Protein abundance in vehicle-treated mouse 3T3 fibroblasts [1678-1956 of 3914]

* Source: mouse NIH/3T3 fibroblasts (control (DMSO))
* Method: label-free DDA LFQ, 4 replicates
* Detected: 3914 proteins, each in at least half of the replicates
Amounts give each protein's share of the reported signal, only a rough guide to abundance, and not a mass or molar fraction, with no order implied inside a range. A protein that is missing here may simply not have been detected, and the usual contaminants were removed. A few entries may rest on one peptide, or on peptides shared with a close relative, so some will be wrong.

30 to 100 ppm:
{"symbol": "Aamp", "description": "Angio-associated migratory cell protein"}
{"symbol": "Aarsd1", "description": "Alanyl-tRNA editing protein Aarsd1"}
{"symbol": "Aatf", "description": "Protein AATF"}
{"symbol": "Acaa1a/Acaa1b", "description": "3-ketoacyl-CoA thiolase A, peroxisomal"}
{"symbol": "Acbd3", "description": "Golgi resident protein GCP60"}
{"symbol": "Aco1", "description": "Cytoplasmic aconitate hydratase"}
{"symbol": "Acot13", "description": "Acyl-coenzyme A thioesterase 13"}
{"symbol": "Acot2/Acot1/Acot6/…", "description": "Acyl-coenzyme A thioesterase 2, mitochondrial"}
{"symbol": "Acsl5", "description": "Long-chain-fatty-acid--CoA ligase 5"}
{"symbol": "Adam10", "description": "Disintegrin and metalloproteinase domain-containing protein 10"}
{"symbol": "Adi1", "description": "Acireductone dioxygenase"}
{"symbol": "Agfg1", "description": "Arf-GAP domain and FG repeat-containing protein 1"}
{"symbol": "Akap8", "description": "A-kinase anchor protein 8"}
{"symbol": "Akt1/Akt3", "description": "RAC-alpha serine/threonine-protein kinase"}
{"symbol": "Ankh", "description": "Mineralization regulator ANKH"}
{"symbol": "Anln", "description": "Anillin"}
{"symbol": "Ano6", "description": "Anoctamin-6"}
{"symbol": "Apool", "description": "MICOS complex subunit Mic27"}
{"symbol": "Arfgap2", "description": "ADP-ribosylation factor GTPase-activating protein 2"}
{"symbol": "Asah1", "description": "Acid ceramidase"}
{"symbol": "Atad3a", "description": "ATPase family AAA domain-containing protein 3A"}
{"symbol": "Atp6v0d1", "description": "V-type proton ATPase subunit d 1"}
{"symbol": "Atp6v1e1/Atp6v1e2", "description": "V-type proton ATPase subunit E 1"}
{"symbol": "Atp6v1h", "description": "V-type proton ATPase subunit H"}
{"symbol": "Atrx", "description": "Transcriptional regulator ATRX"}
{"symbol": "Atxn2", "description": "Ataxin-2"}
{"symbol": "Bcl2l13", "description": "Bcl-2-like protein 13"}
{"symbol": "Bid", "description": "BH3-interacting domain death agonist"}
{"symbol": "Cd151", "description": "CD151 antigen"}
{"symbol": "Cd2ap", "description": "CD2-associated protein"}
{"symbol": "Cebpz", "description": "CCAAT/enhancer-binding protein zeta"}
{"symbol": "Celf1", "description": "CUGBP Elav-like family member 1"}
{"symbol": "Cisd2", "description": "CDGSH iron-sulfur domain-containing protein 2"}
{"symbol": "Clip1", "description": "CAP-Gly domain-containing linker protein 1"}
{"symbol": "Clpp", "description": "ATP-dependent Clp protease proteolytic subunit, mitochondrial"}
{"symbol": "Cops7a", "description": "COP9 signalosome complex subunit 7a"}
{"symbol": "Coro7", "description": "Coronin-7"}
{"symbol": "Cotl1", "description": "Coactosin-like protein"}
{"symbol": "Cox5b", "description": "Cytochrome c oxidase subunit 5B, mitochondrial"}
{"symbol": "Cpsf3", "description": "Cleavage and polyadenylation specificity factor subunit 3"}
{"symbol": "Cpsf6", "description": "Cleavage and polyadenylation specificity factor subunit 6"}
{"symbol": "Cryz", "description": "Quinone oxidoreductase"}
{"symbol": "Csnk1a1", "description": "Casein kinase I isoform alpha"}
{"symbol": "Cstf1", "description": "Cleavage stimulation factor subunit 1"}
{"symbol": "Ctbp1", "description": "C-terminal-binding protein 1"}
{"symbol": "Ctnnbl1", "description": "Beta-catenin-like protein 1"}
{"symbol": "Cuta", "description": "Protein CutA"}
{"symbol": "Dcakd", "description": "Dephospho-CoA kinase domain-containing protein"}
{"symbol": "Dctn4", "description": "Dynactin subunit 4"}
{"symbol": "Ddx47", "description": "Probable ATP-dependent RNA helicase DDX47"}
{"symbol": "Dglucy", "description": "D-glutamate cyclase, mitochondrial"}
{"symbol": "Dhps", "description": "Deoxyhypusine synthase"}
{"symbol": "Dhx29", "description": "ATP-dependent RNA helicase DHX29"}
{"symbol": "Diaph1", "description": "Protein diaphanous homolog 1"}
{"symbol": "Dlg1", "description": "Disks large homolog 1"}
{"symbol": "Dnaja3", "description": "DnaJ homolog subfamily A member 3, mitochondrial"}
{"symbol": "Dnajc2", "description": "DnaJ homolog subfamily C member 2"}
{"symbol": "Dnajc9", "description": "DnaJ homolog subfamily C member 9"}
{"symbol": "Dnttip2", "description": "Deoxynucleotidyltransferase terminal-interacting protein 2"}
{"symbol": "Dohh", "description": "Deoxyhypusine hydroxylase"}
{"symbol": "Dph2", "description": "2-(3-amino-3-carboxypropyl)histidine synthase subunit 2"}
{"symbol": "Dpm1", "description": "Dolichol-phosphate mannosyltransferase subunit 1"}
{"symbol": "Dr1", "description": "Protein Dr1"}
{"symbol": "Dusp3", "description": "Dual specificity protein phosphatase 3"}
{"symbol": "Dync1li2", "description": "Cytoplasmic dynein 1 light intermediate chain 2"}
{"symbol": "Dynlt1", "description": "Dynein light chain Tctex-type 1"}
{"symbol": "Ech1", "description": "Delta(3,5)-Delta(2,4)-dienoyl-CoA isomerase, mitochondrial"}
{"symbol": "Eef1e1", "description": "Eukaryotic translation elongation factor 1 epsilon-1"}
{"symbol": "Eif2b5", "description": "Translation initiation factor eIF2B subunit epsilon"}
{"symbol": "Eif4ebp1", "description": "Eukaryotic translation initiation factor 4E-binding protein 1"}
{"symbol": "Elp3", "description": "Elongator complex protein 3"}
{"symbol": "Emc8", "description": "ER membrane protein complex subunit 8"}
{"symbol": "Eno3", "description": "Beta-enolase"}
{"symbol": "Epha2", "description": "Ephrin type-A receptor 2"}
{"symbol": "Eps8", "description": "Epidermal growth factor receptor kinase substrate 8"}
{"symbol": "Erc1", "description": "ELKS/Rab6-interacting/CAST family member 1"}
{"symbol": "Esf1", "description": "ESF1 homolog"}
{"symbol": "Ezr", "description": "Ezrin"}
{"symbol": "Fam114a2", "description": "Protein FAM114A2"}
{"symbol": "Fam136a", "description": "Protein FAM136A"}
{"symbol": "Fdxr", "description": "NADPH:adrenodoxin oxidoreductase, mitochondrial"}
{"symbol": "Fkbp8", "description": "Peptidyl-prolyl cis-trans isomerase FKBP8"}
{"symbol": "Fxr2", "description": "RNA-binding protein FXR2"}
{"symbol": "Gar1", "description": "H/ACA ribonucleoprotein complex subunit 1"}
{"symbol": "Gas7", "description": "Growth arrest-specific protein 7"}
{"symbol": "Gatad2b", "description": "Transcriptional repressor p66-beta"}
{"symbol": "Gltp", "description": "Glycolipid transfer protein"}
{"symbol": "Gmds", "description": "GDP-mannose 4,6 dehydratase"}
{"symbol": "Gna13", "description": "Guanine nucleotide-binding protein subunit alpha-13"}
{"symbol": "Gng5", "description": "Guanine nucleotide-binding protein G(I)/G(S)/G(O) subunit gamma-5"}
{"symbol": "Golga2", "description": "Golgin subfamily A member 2"}
{"symbol": "Golgb1", "description": "Golgin B1"}
{"symbol": "Gphn", "description": "Gephyrin"}
{"symbol": "Grcc10", "description": "Protein C10"}
{"symbol": "Grhpr", "description": "Glyoxylate reductase/hydroxypyruvate reductase"}
{"symbol": "Guk1", "description": "Guanylate kinase"}
{"symbol": "Hddc2", "description": "5'-deoxynucleotidase HDDC2"}
{"symbol": "Hip1r", "description": "Huntingtin-interacting protein 1-related protein"}
{"symbol": "Hmbs", "description": "Porphobilinogen deaminase"}
{"symbol": "Hmgn5", "description": "High mobility group nucleosome-binding domain-containing protein 5"}
{"symbol": "Hras", "description": "GTPase HRas"}
{"symbol": "Hspbp1", "description": "Hsp70-binding protein 1"}
{"symbol": "Hspg2", "description": "Basement membrane-specific heparan sulfate proteoglycan core protein"}
{"symbol": "Hyi", "description": "Putative hydroxypyruvate isomerase"}
{"symbol": "Ik", "description": "Protein Red"}
{"symbol": "Ilkap", "description": "Integrin-linked kinase-associated serine/threonine phosphatase 2C"}
{"symbol": "Kank2", "description": "KN motif and ankyrin repeat domain-containing protein 2"}
{"symbol": "Kifbp", "description": "KIF-binding protein"}
{"symbol": "Lactb2", "description": "Endoribonuclease LACTB2"}
{"symbol": "Laptm4a", "description": "Lysosomal-associated transmembrane protein 4A"}
{"symbol": "Larp7", "description": "La-related protein 7"}
{"symbol": "Lbr", "description": "Delta(14)-sterol reductase LBR"}
{"symbol": "Lmf2", "description": "Lipase maturation factor 2"}
{"symbol": "Lnpk", "description": "Endoplasmic reticulum junction formation protein lunapark"}
{"symbol": "Lzic", "description": "Protein LZIC"}
{"symbol": "Maged2", "description": "Melanoma-associated antigen D1"}
{"symbol": "Magt1", "description": "Dolichyl-diphosphooligosaccharide--protein glycosyltransferase subunit MAGT1"}
{"symbol": "Map2k3", "description": "Dual specificity mitogen-activated protein kinase kinase 3"}
{"symbol": "Mapre2", "description": "Microtubule-associated protein RP/EB family member 2"}
{"symbol": "Mat2b", "description": "Methionine adenosyltransferase 2 subunit beta"}
{"symbol": "Mfge8", "description": "Lactadherin"}
{"symbol": "Mov10", "description": "Putative helicase MOV-10"}
{"symbol": "Mprip", "description": "Myosin phosphatase Rho-interacting protein"}
{"symbol": "Mrps22", "description": "Small ribosomal subunit protein mS22"}
{"symbol": "Mrps23", "description": "Small ribosomal subunit protein mS23"}
{"symbol": "Mrps9", "description": "Small ribosomal subunit protein uS9m"}
{"symbol": "Mtarc2", "description": "Mitochondrial amidoxime reducing component 2"}
{"symbol": "Ndrg3", "description": "Protein NDRG3"}
{"symbol": "Ndufa9", "description": "NADH dehydrogenase [ubiquinone] 1 alpha subcomplex subunit 9, mitochondrial"}
{"symbol": "Ndufaf7", "description": "Protein arginine methyltransferase NDUFAF7, mitochondrial"}
{"symbol": "Ndufs3", "description": "NADH dehydrogenase [ubiquinone] iron-sulfur protein 3, mitochondrial"}
{"symbol": "Ndufv1", "description": "NADH dehydrogenase [ubiquinone] flavoprotein 1, mitochondrial"}
{"symbol": "Nemf", "description": "Ribosome quality control complex subunit NEMF"}
{"symbol": "Nfkb2", "description": "Nuclear factor NF-kappa-B p100 subunit"}
{"symbol": "Nhp2", "description": "H/ACA ribonucleoprotein complex subunit 2"}
{"symbol": "Nle1", "description": "Notchless protein homolog 1"}
{"symbol": "Nob1", "description": "RNA-binding protein NOB1"}
{"symbol": "Noc4l", "description": "Nucleolar complex protein 4 homolog"}
{"symbol": "Nol6", "description": "Nucleolar protein 6"}
{"symbol": "Nop16", "description": "Nucleolar protein 16"}
{"symbol": "Nub1", "description": "NEDD8 ultimate buster 1"}
{"symbol": "Nudcd2", "description": "NudC domain-containing protein 2"}
{"symbol": "Nudt16l1/Nudt16", "description": "Tudor-interacting repair regulator protein"}
{"symbol": "Nudt2", "description": "Bis(5'-nucleosyl)-tetraphosphatase [asymmetrical]"}
{"symbol": "Nudt9", "description": "ADP-ribose pyrophosphatase, mitochondrial"}
{"symbol": "Nup133", "description": "Nuclear pore complex protein Nup133"}
{"symbol": "Nup214", "description": "Nuclear pore complex protein Nup214"}
{"symbol": "Ociad1", "description": "OCIA domain-containing protein 1"}
{"symbol": "Opa1", "description": "Dynamin-like GTPase OPA1, mitochondrial"}
{"symbol": "Pak1ip1", "description": "p21-activated protein kinase-interacting protein 1"}
{"symbol": "Palm", "description": "Paralemmin-1"}
{"symbol": "Papola", "description": "Poly(A) polymerase alpha"}
{"symbol": "Parn", "description": "Poly(A)-specific ribonuclease PARN"}
{"symbol": "Pcmt1", "description": "Protein-L-isoaspartate(D-aspartate) O-methyltransferase"}
{"symbol": "Pcnp", "description": "PEST proteolytic signal-containing nuclear protein"}
{"symbol": "Pdhx", "description": "Pyruvate dehydrogenase protein X component, mitochondrial"}
{"symbol": "Pef1", "description": "Peflin"}
{"symbol": "Pgm2", "description": "Phosphopentomutase"}
{"symbol": "Phf5a", "description": "PHD finger-like domain-containing protein 5A"}
{"symbol": "Phpt1", "description": "14 kDa phosphohistidine phosphatase"}
{"symbol": "Pi4ka", "description": "Phosphatidylinositol 4-kinase alpha"}
{"symbol": "Pin4", "description": "Peptidyl-prolyl cis-trans isomerase NIMA-interacting 4"}
{"symbol": "Plpbp", "description": "Pyridoxal phosphate homeostasis protein"}
{"symbol": "Pnpt1", "description": "Polyribonucleotide nucleotidyltransferase 1, mitochondrial"}
{"symbol": "Poldip2", "description": "Polymerase delta-interacting protein 2"}
{"symbol": "Poldip3", "description": "Polymerase delta-interacting protein 3"}
{"symbol": "Pole3", "description": "DNA polymerase epsilon subunit 3"}
{"symbol": "Polr1c", "description": "DNA-directed RNA polymerases I and III subunit RPAC1"}
{"symbol": "Polr2a", "description": "DNA-directed RNA polymerase II subunit RPB1"}
{"symbol": "Pop1", "description": "Processing of precursor 1, ribonuclease P/MRP family, (S. cerevisiae)"}
{"symbol": "Ppih", "description": "Peptidyl-prolyl cis-trans isomerase H"}
{"symbol": "Ppp2ca", "description": "Serine/threonine-protein phosphatase 2A catalytic subunit alpha isoform"}
{"symbol": "Ppp4c", "description": "Serine/threonine-protein phosphatase 4 catalytic subunit"}
{"symbol": "Ppp4r1", "description": "Serine/threonine-protein phosphatase 4 regulatory subunit 1"}
{"symbol": "Ppp6c", "description": "Serine/threonine-protein phosphatase 6 catalytic subunit"}
{"symbol": "Prkaa1/Prkaa2", "description": "5'-AMP-activated protein kinase catalytic subunit alpha-1"}
{"symbol": "Prkaca", "description": "cAMP-dependent protein kinase catalytic subunit alpha"}
{"symbol": "Prkar2a", "description": "cAMP-dependent protein kinase type II-alpha regulatory subunit"}
{"symbol": "Prps2", "description": "Ribose-phosphate pyrophosphokinase 2"}
{"symbol": "Prpsap2", "description": "Phosphoribosyl pyrophosphate synthase-associated protein 2"}
{"symbol": "Prrc2a", "description": "Protein PRRC2A"}
{"symbol": "Psme2", "description": "Proteasome activator complex subunit 2"}
{"symbol": "Pum1", "description": "Pumilio homolog 1"}
{"symbol": "Pura", "description": "Transcriptional activator protein Pur-alpha"}
{"symbol": "Purb", "description": "Transcriptional regulator protein Pur-beta"}
{"symbol": "Pwp1", "description": "Periodic tryptophan protein 1 homolog"}
{"symbol": "Pycr3", "description": "Pyrroline-5-carboxylate reductase 3"}
{"symbol": "Qki", "description": "KH domain-containing RNA-binding protein QKI"}
{"symbol": "Rab31", "description": "Ras-related protein Rab-31"}
{"symbol": "Rab3gap1", "description": "Rab3 GTPase-activating protein catalytic subunit"}
{"symbol": "Rabgap1/Rabgap1l", "description": "Rab GTPase-activating protein 1"}
{"symbol": "Rad50", "description": "DNA repair protein RAD50"}
{"symbol": "Rae1", "description": "mRNA export factor"}
{"symbol": "Ranbp3", "description": "Ran-binding protein 3"}
{"symbol": "Raver1", "description": "Ribonucleoprotein PTB-binding 1"}
{"symbol": "Rbm17", "description": "Splicing factor 45"}
{"symbol": "Rbm26", "description": "RNA-binding protein 26"}
{"symbol": "Rbms1/Rbms3", "description": "RNA-binding motif, single-stranded-interacting protein 1"}
{"symbol": "Rbpj", "description": "Recombining binding protein suppressor of hairless"}
{"symbol": "Rbx1", "description": "E3 ubiquitin-protein ligase RBX1"}
{"symbol": "Rfc2", "description": "Replication factor C subunit 2"}
{"symbol": "Rhog", "description": "Rho-related GTP-binding protein RhoG"}
{"symbol": "Rnf2", "description": "E3 ubiquitin-protein ligase RING2"}
{"symbol": "RO60", "description": "RNA-binding protein Ro60"}
{"symbol": "Rpl7l1", "description": "Large ribosomal subunit protein uL30-like 1"}
{"symbol": "Rpp30", "description": "Ribonuclease P protein subunit p30"}
{"symbol": "Rrs1", "description": "Ribosome biogenesis regulatory protein homolog"}
{"symbol": "RtcA", "description": "RNA 3'-terminal phosphate cyclase"}
{"symbol": "Rwdd1", "description": "RWD domain-containing protein 1"}
{"symbol": "Sar1b", "description": "Small COPII coat GTPase SAR1B"}
{"symbol": "Scd1", "description": "Acyl-CoA desaturase 1"}
{"symbol": "Sdcbp", "description": "Syntenin-1"}
{"symbol": "Septin10", "description": "Septin-10"}
{"symbol": "Sf3b5", "description": "Splicing factor 3B subunit 5"}
{"symbol": "Sfxn1", "description": "Sideroflexin-1"}
{"symbol": "Sh3gl1/Sh3gl2", "description": "Endophilin-A2"}
{"symbol": "Slc25a11", "description": "Mitochondrial 2-oxoglutarate/malate carrier protein"}
{"symbol": "Slc35f3", "description": "Solute carrier family 35 member F3"}
{"symbol": "Snap23/Snap25", "description": "Synaptosomal-associated protein 23"}
{"symbol": "Snap29", "description": "Synaptosomal-associated protein 29"}
{"symbol": "Snrpc", "description": "U1 small nuclear ribonucleoprotein C"}
{"symbol": "Snrpf", "description": "Small nuclear ribonucleoprotein F"}
{"symbol": "Snx27/Cytip", "description": "Sorting nexin-27"}
{"symbol": "Spcs2", "description": "Signal peptidase complex subunit 2"}
{"symbol": "Srp14", "description": "Signal recognition particle 14 kDa protein"}
{"symbol": "Srsf9", "description": "Serine/arginine-rich splicing factor 9"}
{"symbol": "Stat6", "description": "Signal transducer and transcription activator 6"}
{"symbol": "Stim1", "description": "Stromal interaction molecule 1"}
{"symbol": "Stk3", "description": "Serine/threonine-protein kinase 3"}
{"symbol": "Stk39", "description": "STE20/SPS1-related proline-alanine-rich protein kinase"}
{"symbol": "Strn", "description": "Striatin"}
{"symbol": "Stub1", "description": "E3 ubiquitin-protein ligase CHIP"}
{"symbol": "Sun2", "description": "SUN domain-containing protein 2"}
{"symbol": "Sympk", "description": "Symplekin"}
{"symbol": "Sypl1", "description": "Synaptophysin-like protein 1"}
{"symbol": "Tax1bp3", "description": "Tax1-binding protein 3"}
{"symbol": "Tbcb", "description": "Tubulin-folding cofactor B"}
{"symbol": "Tex10", "description": "Testis-expressed protein 10"}
{"symbol": "Them6", "description": "Protein THEM6"}
{"symbol": "Tial1", "description": "Nucleolysin TIAR"}
{"symbol": "Timm44", "description": "Mitochondrial import inner membrane translocase subunit TIM44"}
{"symbol": "Tmed4", "description": "Transmembrane emp24 domain-containing protein 4"}
{"symbol": "Tmed5", "description": "Transmembrane emp24 domain-containing protein 5"}
{"symbol": "Tmem214", "description": "Transmembrane protein 214"}
{"symbol": "Tmx3", "description": "Protein disulfide-isomerase TMX3"}
{"symbol": "Tnpo2", "description": "Transportin-2"}
{"symbol": "Tom1l2", "description": "TOM1-like protein 2"}
{"symbol": "Trim25", "description": "E3 ubiquitin/ISG15 ligase TRIM25"}
{"symbol": "Tsg101", "description": "Tumor susceptibility gene 101 protein"}
{"symbol": "Tubg1/Tubg2", "description": "Tubulin gamma-1 chain"}
{"symbol": "Uba5", "description": "Ubiquitin-like modifier-activating enzyme 5"}
{"symbol": "Ube2c", "description": "Ubiquitin-conjugating enzyme E2 C"}
{"symbol": "Ube2v1", "description": "Ubiquitin-conjugating enzyme E2 variant 1"}
{"symbol": "Ube2z", "description": "Ubiquitin-conjugating enzyme E2 Z"}
{"symbol": "Ubxn7", "description": "UBX domain-containing protein 7"}
{"symbol": "Uqcrh", "description": "Cytochrome b-c1 complex subunit 6, mitochondrial"}
{"symbol": "Uqcrq", "description": "Cytochrome b-c1 complex subunit 8"}
{"symbol": "Usp39", "description": "Ubiquitin carboxyl-terminal hydrolase 39"}
{"symbol": "Usp8", "description": "Ubiquitin carboxyl-terminal hydrolase 8"}
{"symbol": "Utp15", "description": "U3 small nucleolar RNA-associated protein 15 homolog"}
{"symbol": "Utp20", "description": "Small subunit processome component 20 homolog"}
{"symbol": "Vasp", "description": "Vasodilator-stimulated phosphoprotein"}
{"symbol": "Vps25", "description": "Vacuolar protein-sorting-associated protein 25"}
{"symbol": "Vrk1", "description": "Serine/threonine-protein kinase VRK1"}
{"symbol": "Washc1", "description": "WASH complex subunit 1"}
{"symbol": "Wdr18", "description": "WD repeat-containing protein 18"}
{"symbol": "Wdr3", "description": "WD repeat-containing protein 3"}
{"symbol": "Wdr36", "description": "WD repeat domain 36"}
{"symbol": "Wdr43", "description": "WD repeat-containing protein 43"}
{"symbol": "Wdr75", "description": "WD repeat-containing protein 75"}
{"symbol": "Wdr77", "description": "Methylosome protein WDR77"}
{"symbol": "Xab2", "description": "Pre-mRNA-splicing factor SYF1"}
{"symbol": "Xpo7", "description": "Exportin-7"}
{"symbol": "Xrcc6", "description": "X-ray repair cross-complementing protein 6"}
{"symbol": "Ythdf1", "description": "YTH domain-containing family protein 1"}
{"symbol": "Zc3hav1", "description": "Zinc finger CCCH-type antiviral protein 1"}
{"symbol": "Zfr", "description": "Zinc finger RNA-binding protein"}
{"symbol": "Znf326", "description": "DBIRD complex subunit ZNF326"}
{"symbol": "Znf622", "description": "Cytoplasmic 60S subunit biogenesis factor ZNF622"}